**Larp4 La ribonucleoprotein 4, Rattus norvegicus**

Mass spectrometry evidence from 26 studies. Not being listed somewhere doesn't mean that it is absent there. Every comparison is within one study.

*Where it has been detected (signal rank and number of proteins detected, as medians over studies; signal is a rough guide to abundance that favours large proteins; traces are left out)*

* submandibular gland  rank 1400 of 4700 (1 study)
* prostate  rank 1400 of 3900 (1 study)
* atrial cardiomyocytes  rank 1600 of 4400 (1 study)
* INS-1E cells  rank 2000 of 6300 (2 studies, 1500 to 2600)
* ovary  rank 1300 of 2400 (1 study)
* cardiomyocytes  rank 1900 of 4700 (2 studies, 1500 to 2400)
* kidney  rank 2900 of 7300 (3 studies, 2700 to 5500)
* left ventricle  rank 2600 of 5400 (1 study)
* bone marrow mesenchymal stromal cells  rank 3000 of 7300 (1 study)
* liver  rank 2300 of 4100 (3 studies, 1800 to 2700)
* kidney tubules  rank 2800 of 5900 (1 study)
* right ventricle  rank 2700 of 5300 (1 study)
* oligodendrocyte precursor cells  rank 2200 of 3400 (1 study)
* INS-1 cells  rank 2800 of 5000 (1 study)
* NR8383 cells  rank 3000 of 6000 (1 study)
* heart primordium  rank 3400 of 7200 (1 study)
* testis  rank 3000 of 5600 (1 study)
* primitive heart tube  rank 3400 of 7100 (1 study)
* neurointermediate lobe of pituitary  rank 3600 of 7000 (1 study)
* R28 cells  rank 2900 of 4200 (1 study)
* heart  rank 3700 of 6500 (2 studies, 3000 to 4500)
* left atrium  rank 3500 of 5600 (1 study)
* right atrium  rank 3700 of 5700 (1 study)

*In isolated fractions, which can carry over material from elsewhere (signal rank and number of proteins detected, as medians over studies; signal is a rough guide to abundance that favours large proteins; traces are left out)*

* liver, microsomes  rank 1200 of 5400 (1 study)
* INS-1E cells, membranes  rank 1600 of 9300 (1 study)
* INS-1E cells, nucleus  rank 1600 of 9300 (1 study)

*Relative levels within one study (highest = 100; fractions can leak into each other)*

* left ventricle 100, right ventricle 89, left atrium 44, right atrium 42
* fractions of INS-1E cells: nucleus 100, membranes 70, whole 45, cytoplasm 23

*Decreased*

* rat INS-1E insulinoma cells; thapsigargin 200 nM (16 h) vs untreated: 1.5× (n=2)
* rat INS-1E insulinoma cells; thapsigargin 200 nM (24 h) vs untreated: 1.6× (n=2)
* membrane-enriched fraction of rat L6 myoblast cell line differentiated into myotubes; 7-day myotubes vs undifferentiated myoblasts: 1.5× (n=3)

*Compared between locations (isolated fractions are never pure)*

* Rattus norvegicus INS-1E cells; cytoplasm vs total lysate: 2.5× lower (n=3)
* Rattus norvegicus INS-1E cells; nucleus vs total lysate: 2.1× higher (n=3)
* Rattus norvegicus; tubules vs glomeruli, after ex vivo perifusion: 4.9× higher (n=3)
* heart tissue of rats; left atrium vs left ventricle: 2.3× lower (n=3)
* heart tissue of rats; right atrium vs right ventricle: 2.1× lower (n=3)